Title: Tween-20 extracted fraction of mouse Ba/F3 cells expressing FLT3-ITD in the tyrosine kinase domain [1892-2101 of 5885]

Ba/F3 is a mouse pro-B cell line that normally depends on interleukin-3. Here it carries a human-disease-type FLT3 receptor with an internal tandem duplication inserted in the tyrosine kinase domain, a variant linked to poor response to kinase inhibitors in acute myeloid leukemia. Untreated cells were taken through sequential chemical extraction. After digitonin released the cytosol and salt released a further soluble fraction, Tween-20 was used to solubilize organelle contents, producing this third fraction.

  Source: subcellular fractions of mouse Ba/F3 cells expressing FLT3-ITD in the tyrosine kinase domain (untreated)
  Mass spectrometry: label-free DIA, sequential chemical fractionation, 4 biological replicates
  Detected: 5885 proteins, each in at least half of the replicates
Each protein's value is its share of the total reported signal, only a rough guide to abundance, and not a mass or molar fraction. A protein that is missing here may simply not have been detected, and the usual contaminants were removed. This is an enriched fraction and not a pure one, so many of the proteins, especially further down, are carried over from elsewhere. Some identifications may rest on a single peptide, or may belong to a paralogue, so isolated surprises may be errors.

LYR motif-containing protein 2 (Lyrm2) [Q8R033]: 44 ppm; Peroxisomal ATPase PEX6 (Pex6) [Q99LC9]: 44 ppm; Podocalyxin (Podxl) [Q9R0M4]: 44 ppm; Proteasome inhibitor PI31 subunit (Psmf1) [Q8BHL8]: 44 ppm; Ragulator complex protein LAMTOR3 (Lamtor3) [O88653]: 44 ppm; FYN-binding protein 1 (Fyb1) [O35601]: 44 ppm; Platelet-activating factor acetylhydrolase IB subunit alpha2 (Pafah1b2) [Q61206]: 44 ppm; Proteasome maturation protein (Pomp) [Q9CQT5]: 44 ppm; BH3-interacting domain death agonist (Bid) [P70444]: 44 ppm; Flap endonuclease 1 (Fen1) [P39749]: 44 ppm; Conserved oligomeric Golgi complex subunit 6 (Cog6) [Q8R3I3]: 43 ppm; Dolichyl-diphosphooligosaccharide--protein glycosyltransferase subunit STT3B (Stt3b) [Q3TDQ1]: 43 ppm; Protein MEMO1 (Memo1) [Q91VH6]: 43 ppm; Large ribosomal subunit protein uL4m (Mrpl4) [Q9DCU6]: 43 ppm; Ribonuclease H2 subunit A (Rnaseh2a) [Q9CWY8]: 43 ppm; Oxidoreductase NAD-binding domain-containing protein 1 (Oxnad1) [Q8VE38]: 43 ppm; 5-aminolevulinate synthase, non-specific, mitochondrial (Alas1) [Q8VC19]: 43 ppm; Cytochrome c oxidase copper chaperone (Cox17) [P56394]: 43 ppm; Chromatin target of PRMT1 protein (Chtop) [Q9CY57]: 43 ppm; Transgelin-3 (Tagln3) [Q9R1Q8]: 43 ppm; GPI-anchor transamidase component GPAA1 (Gpaa1) [Q9WTK3]: 43 ppm; GATA zinc finger domain-containing protein 1 (Gatad1) [Q920S3]: 43 ppm; Small ribosomal subunit protein uS15m (Mrps15) [Q9DC71]: 43 ppm; Acyl-CoA 6-desaturase (Fads2) [Q9Z0R9]: 43 ppm; ER membrane protein complex subunit 1 (Emc1) [Q8C7X2]: 43 ppm; U4/U6 small nuclear ribonucleoprotein Prp3 (Prpf3) [Q922U1]: 43 ppm; YTH domain-containing family protein 2 (Ythdf2) [Q91YT7]: 43 ppm.
Adaptin ear-binding coat-associated protein 2 (Necap2) [Q9D1J1]: 43 ppm; Phospholipid hydroperoxide glutathione peroxidase GPX4 (Gpx4) [O70325]: 43 ppm; MICOS complex subunit Mic19 (Chchd3) [Q9CRB9]: 43 ppm; Phosphatidylinositol 4-kinase type 2-alpha (Pi4k2a) [Q2TBE6]: 43 ppm; Transmembrane protein 168 (Tmem168) [Q91VX9]: 43 ppm; Acylcarnitine hydrolase (Ces2c) [Q91WG0]: 43 ppm; Myeloblastin (Prtn3) [Q61096]: 43 ppm; Flavin reductase (NADPH) (Blvrb) [Q923D2]: 43 ppm; Calcium release-activated calcium channel protein 1 (Orai1) [Q8BWG9]: 43 ppm; Copine-3 (Cpne3) [Q8BT60]: 43 ppm; 1-acyl-sn-glycerol-3-phosphate acyltransferase alpha (Agpat1) [O35083]: 43 ppm; Wdr61: 42 ppm; Transcriptional regulator protein Pur-beta (Purb) [O35295]: 42 ppm; Crooked neck-like protein 1 (Crnkl1) [P63154]: 42 ppm; Serine/threonine-protein phosphatase 6 regulatory subunit 3 (Ppp6r3) [Q922D4]: 42 ppm; Replication factor C subunit 4 (Rfc4) [Q99J62]: 42 ppm; Uroporphyrinogen decarboxylase (Urod) [P70697]: 42 ppm; Androglobin (Adgb) [G3UZ78]: 42 ppm; Myelin expression factor 2 (Myef2) [Q8C854]: 42 ppm; Lipase maturation factor 1 (Lmf1) [Q3U3R4]: 42 ppm; Calcium homeostasis endoplasmic reticulum protein (Cherp) [Q8CGZ0]: 42 ppm; Tumor protein p63-regulated gene 1-like protein (Tprg1l) [Q9DBS2]: 42 ppm; Hist1h1c: 42 ppm; Regulator of G-protein signaling 19 (Rgs19) [Q9CX84]: 42 ppm; Di-N-acetylchitobiase (Ctbs) [Q8R242]: 42 ppm; Putative lipid scramblase CLPTM1 (Clptm1) [Q8VBZ3]: 42 ppm; Protein-tyrosine kinase 2-beta (Ptk2b) [Q9QVP9]: 42 ppm.
Wings apart-like protein homolog (Wapl) [Q65Z40]: 42 ppm; E3 ubiquitin-protein ligase HUWE1 (Huwe1) [Q7TMY8]: 42 ppm; Fam45a: 42 ppm; Mdn1: 42 ppm; 5-taurinomethyluridine-[tRNA] synthase subunit MTO1, mitochondrial (Mto1) [Q923Z3]: 42 ppm; Serine/arginine repetitive matrix protein 1 (Srrm1) [Q52KI8]: 42 ppm; Ras GTPase-activating protein 3 (Rasa3) [Q60790]: 42 ppm; Sec24d: 42 ppm; Intersectin-2 (Itsn2) [Q9Z0R6]: 42 ppm; Ras-related protein Rab-4B (Rab4b) [Q91ZR1]: 42 ppm; Zinc finger C3HC-type protein 1 (Zc3hc1) [Q80YV2]: 42 ppm; COMM domain-containing protein 2 (Commd2) [Q8BXC6]: 42 ppm; PDZ and LIM domain protein 1 (Pdlim1) [O70400]: 42 ppm; Recombining binding protein suppressor of hairless (Rbpj) [P31266]: 41 ppm; Chondroitin sulfate N-acetylgalactosaminyltransferase 2 (Csgalnact2) [Q8C1F4]: 41 ppm; Porimin (Tmem123) [Q91Z22]: 41 ppm; Aldo-keto reductase family 1 member C13 (Akr1c13) [Q8VC28]: 41 ppm; N(4)-(beta-N-acetylglucosaminyl)-L-asparaginase (Aga) [Q64191]: 41 ppm; Hydroxyacylglutathione hydrolase, mitochondrial (Hagh) [Q99KB8]: 41 ppm; Conserved oligomeric Golgi complex subunit 7 (Cog7) [Q3UM29]: 41 ppm; Vesicle transport through interaction with t-SNAREs homolog 1A (Vti1a) [O89116]: 41 ppm; Transcriptional repressor p66 alpha (Gatad2a) [Q8CHY6]: 41 ppm; Lars: 41 ppm; Dual adapter for phosphotyrosine and 3-phosphotyrosine and 3-phosphoinositide (Dapp1) [Q9QXT1]: 41 ppm; Ras-related protein Ral-A (Rala) [P63321]: 41 ppm; UAP56-interacting factor (Fyttd1) [Q91Z49]: 41 ppm; Complement C1q tumor necrosis factor-related protein 6 (C1qtnf6) [Q6IR41]: 41 ppm.
Histidine--tRNA ligase, mitochondrial (Hars2) [Q99KK9]: 41 ppm; Transmembrane protein 205 (Tmem205) [Q91XE8]: 41 ppm; Dystonin (Dst) [Q91ZU6]: 41 ppm; Carboxypeptidase D (Cpd) [O89001]: 41 ppm; Protein tweety homolog 3 (Ttyh3) [Q6P5F7]: 41 ppm; Adenylosuccinate lyase (Adsl) [P54822]: 41 ppm; Tubulin beta-3 chain (Tubb3) [Q9ERD7]: 41 ppm; ADP-ribose pyrophosphatase, mitochondrial (Nudt9) [Q8BVU5]: 41 ppm; Tfg: 41 ppm; Cleavage and polyadenylation specificity factor subunit 3 (Cpsf3) [Q9QXK7]: 41 ppm; ATP-binding cassette sub-family B member 6 (Abcb6) [Q9DC29]: 41 ppm; Alpha-L-iduronidase (Idua) [P48441]: 41 ppm; Nuclear mitotic apparatus protein 1 (Numa1) [E9Q7G0]: 41 ppm; Tyrosine-protein kinase FRK (Frk) [Q922K9]: 41 ppm; COP9 signalosome complex subunit 5 (Cops5) [O35864]: 41 ppm; Heat shock 70 kDa protein 1-like (Hspa1l) [P16627]: 41 ppm; All trans-polyprenyl-diphosphate synthase PDSS1 (Pdss1) [Q33DR2]: 41 ppm; Pyruvate dehydrogenase phosphatase regulatory subunit, mitochondrial (Pdpr) [Q7TSQ8]: 41 ppm; Vesicle-associated membrane protein 4 (Vamp4) [O70480]: 41 ppm; Guanine nucleotide-binding protein subunit alpha-13 (Gna13) [P27601]: 41 ppm; Ubiquinone biosynthesis monooxygenase COQ6, mitochondrial (Coq6) [Q8R1S0]: 41 ppm; Malonyl-CoA decarboxylase, mitochondrial (Mlycd) [Q99J39]: 40 ppm; THO complex subunit 1 (Thoc1) [Q8R3N6]: 40 ppm; Transmembrane protein 87A (Tmem87a) [Q8BXN9]: 40 ppm; Methylosome subunit pICln (Clns1a) [Q61189]: 40 ppm; Centrosomal protein of 152 kDa (Cep152) [A2AUM9]: 40 ppm; Transmembrane emp24 domain-containing protein 2 (Tmed2) [Q9R0Q3]: 40 ppm.
Sphingosine-1-phosphate lyase 1 (Sgpl1) [Q8R0X7]: 40 ppm; Small ribosomal subunit protein uS2m (Mrps2) [Q924T2]: 40 ppm; Nuclear receptor coactivator 4 (Ncoa4) [Q5U4H9]: 40 ppm; Conserved oligomeric Golgi complex subunit 3 (Cog3) [Q8CI04]: 40 ppm; Hematopoietic lineage cell-specific protein (Hcls1) [P49710]: 40 ppm; Cytochrome b-245 chaperone 1 (Cybc1) [Q3TYS2]: 40 ppm; Mitogen-activated protein kinase kinase kinase 5 (Map3k5) [O35099]: 40 ppm; Centrosomal protein of 55 kDa (Cep55) [Q8BT07]: 40 ppm; FAS-associated factor 2 (Faf2) [Q3TDN2]: 40 ppm; Transmembrane 9 superfamily member 4 (Tm9sf4) [Q8BH24]: 40 ppm; Syntaxin-binding protein 5 (Stxbp5) [Q8K400]: 40 ppm; 3-oxoacyl-[acyl-carrier-protein] synthase, mitochondrial (Oxsm) [Q9D404]: 40 ppm; Cleavage and polyadenylation specificity factor subunit 1 (Cpsf1) [Q9EPU4]: 40 ppm; V-type proton ATPase 116 kDa subunit a 1 (Atp6v0a1) [Q9Z1G4]: 40 ppm; Rab3 GTPase-activating protein non-catalytic subunit (Rab3gap2) [Q8BMG7]: 40 ppm; Phosphatidylglycerophosphatase and protein-tyrosine phosphatase 1 (Ptpmt1) [Q66GT5]: 40 ppm; Zinc finger RNA-binding protein (Zfr) [O88532]: 40 ppm; Small ribosomal subunit protein bS1m (Mrps28) [Q9CY16]: 40 ppm; Tyrosine-protein phosphatase non-receptor type 11 (Ptpn11) [P35235]: 40 ppm; DnaJ homolog subfamily C member 9 (Dnajc9) [Q91WN1]: 40 ppm; Structural maintenance of chromosomes protein 1A (Smc1a) [Q9CU62]: 40 ppm; Protein THEM6 (Them6) [Q80ZW2]: 40 ppm; NADH dehydrogenase [ubiquinone] 1 beta subcomplex subunit 10 (Ndufb10) [Q9DCS9]: 40 ppm; Cyclic AMP-responsive element-binding protein 1 (Creb1) [Q01147]: 40 ppm; Structural maintenance of chromosomes protein 3 (Smc3) [Q9CW03]: 40 ppm; Small ribosomal subunit protein uS7m (Mrps7) [Q80X85]: 39 ppm; COP9 signalosome complex subunit 2 (Cops2) [P61202]: 39 ppm.
Tapasin (Tapbp) [Q9R233]: 39 ppm; Mitochondrial proton/calcium exchanger protein (Letm1) [Q9Z2I0]: 39 ppm; Nuclear factor NF-kappa-B p100 subunit (Nfkb2) [Q9WTK5]: 39 ppm; Isoaspartyl peptidase/L-asparaginase (Asrgl1) [Q8C0M9]: 39 ppm; Mitochondrial import inner membrane translocase subunit TIM50 (Timm50) [Q9D880]: 39 ppm; Small ribosomal subunit protein uS17m (Mrps17) [Q9CQE3]: 39 ppm; Neutrophil cytosol factor 4 (Ncf4) [P97369]: 39 ppm; Ubiquitin carboxyl-terminal hydrolase MINDY-1 (Mindy1) [Q76LS9]: 39 ppm; Glutamate-rich WD repeat-containing protein 1 (Grwd1) [Q810D6]: 39 ppm; Enolase-phosphatase E1 (Enoph1) [Q8BGB7]: 39 ppm; LIM and senescent cell antigen-like-containing domain protein 1 (Lims1) [Q99JW4]: 39 ppm; Ifi47: 39 ppm; Protein sel-1 homolog 1 (Sel1l) [Q9Z2G6]: 39 ppm; Mitogen-activated protein kinase 3 (Mapk3) [Q63844]: 39 ppm; N-acetylneuraminate-9-phosphate synthase (Nans) [Q99J77]: 39 ppm; Small ribosomal subunit protein mS23 (Mrps23) [Q8VE22]: 39 ppm; Small ribosomal subunit protein mS26 (Mrps26) [Q80ZS3]: 39 ppm; Transcription and mRNA export factor ENY2 (Eny2) [Q9JIX0]: 39 ppm; D-aminoacyl-tRNA deacylase 1 (Dtd1) [Q9DD18]: 39 ppm; Stromal cell-derived factor 2 (Sdf2) [Q9DCT5]: 39 ppm; Radical S-adenosyl methionine domain-containing protein 1, mitochondrial (Rsad1) [Q5SUV1]: 39 ppm; Borealin (Cdca8) [Q8BHX3]: 39 ppm; Latent-transforming growth factor beta-binding protein 4 (Ltbp4) [Q8K4G1]: 38 ppm; Mast cell carboxypeptidase A (Cpa3) [P15089]: 38 ppm; Pfdn4: 38 ppm; CD2 antigen cytoplasmic tail-binding protein 2 (Cd2bp2) [Q9CWK3]: 38 ppm; Presenilin-1 (Psen1) [P49769]: 38 ppm.
Coronin-7 (Coro7) [Q9D2V7]: 38 ppm; Protein phosphatase 1G (Ppm1g) [Q61074]: 38 ppm; Protein SCO2 homolog, mitochondrial (Sco2) [Q8VCL2]: 38 ppm; Armadillo repeat-containing protein 1 (Armc1) [Q9D7A8]: 38 ppm; Macrosialin (Cd68) [P31996]: 38 ppm; AP-2 complex subunit sigma (Ap2s1) [P62743]: 38 ppm; Peptidyl-prolyl cis-trans isomerase FKBP5 (Fkbp5) [Q64378]: 38 ppm; AP-2 complex subunit alpha-1 (Ap2a1) [P17426]: 38 ppm; DnaJ homolog subfamily B member 6 (Dnajb6) [O54946]: 38 ppm; Eukaryotic translation initiation factor 5 (Eif5) [P59325]: 38 ppm; Proteasome adapter and scaffold protein ECM29 (Ecpas) [Q6PDI5]: 38 ppm; Synaptic vesicular amine transporter (Slc18a2) [Q8BRU6]: 38 ppm; Interferon regulatory factor 3 (Irf3) [P70671]: 38 ppm; Dynein light chain 1, cytoplasmic (Dynll1) [P63168]: 38 ppm; Dynamin-3 (Dnm3) [Q8BZ98]: 38 ppm; Protein VAC14 homolog (Vac14) [Q80WQ2]: 38 ppm; Sciellin (Scel) [Q9EQG3]: 38 ppm; Interferon regulatory factor 2-binding protein 1 (Irf2bp1) [Q8R3Y8]: 38 ppm; ATP-dependent 6-phosphofructokinase, muscle type (Pfkm) [P47857]: 38 ppm; 26S proteasome non-ATPase regulatory subunit 9 (Psmd9) [Q9CR00]: 38 ppm; Hars: 38 ppm; Integrin beta-3 (Itgb3) [O54890]: 38 ppm; 2-oxoisovalerate dehydrogenase subunit beta, mitochondrial (Bckdhb) [Q6P3A8]: 38 ppm; Cytospin-A (Specc1l) [Q2KN98]: 38 ppm; 1-acylglycerol-3-phosphate O-acyltransferase ABHD5 (Abhd5) [Q9DBL9]: 38 ppm; Large ribosomal subunit protein uL24m (Mrpl24) [Q9CQ06]: 38 ppm; NADH dehydrogenase [ubiquinone] iron-sulfur protein 6, mitochondrial (Ndufs6) [P52503]: 38 ppm.
Aladin (Aaas) [P58742]: 38 ppm; SAP30-binding protein (Sap30bp) [Q02614]: 38 ppm; TP53-binding protein 1 (Tp53bp1) [P70399]: 38 ppm; Protein phosphatase methylesterase 1 (Ppme1) [Q8BVQ5]: 38 ppm; DDB1- and CUL4-associated factor 7 (Dcaf7) [P61963]: 37 ppm; Neutrophil cytosol factor 2 (Ncf2) [O70145]: 37 ppm; Pre-mRNA-splicing factor SPF27 (Bcas2) [Q9D287]: 37 ppm; Thioredoxin-like protein 4A (Txnl4a) [P83877]: 37 ppm; Protein FAM98B (Fam98b) [Q80VD1]: 37 ppm; ETS-related transcription factor Elf-1 (Elf1) [Q60775]: 37 ppm; CDGSH iron-sulfur domain-containing protein 3, mitochondrial (Cisd3) [B1AR13]: 37 ppm; Nucleolar protein 58 (Nop58) [Q6DFW4]: 37 ppm; Constitutive coactivator of PPAR-gamma-like protein 1 (FAM120A) [Q6A0A9]: 37 ppm; Integrin-linked kinase-associated serine/threonine phosphatase 2C (Ilkap) [Q8R0F6]: 37 ppm; Zinc finger Ran-binding domain-containing protein 2 (Zranb2) [Q9R020]: 37 ppm; Ras-related protein Rab-3D (Rab3d) [P35276]: 37 ppm; Mitochondrial import inner membrane translocase subunit Tim10 (Timm10) [P62073]: 37 ppm; V-type proton ATPase subunit H (Atp6v1h) [Q8BVE3]: 37 ppm; Dedicator of cytokinesis protein 2 (Dock2) [Q8C3J5]: 37 ppm; Dedicator of cytokinesis protein 10 (Dock10) [Q8BZN6]: 37 ppm; Genetic suppressor element 1 (Gse1) [Q3U3C9]: 37 ppm.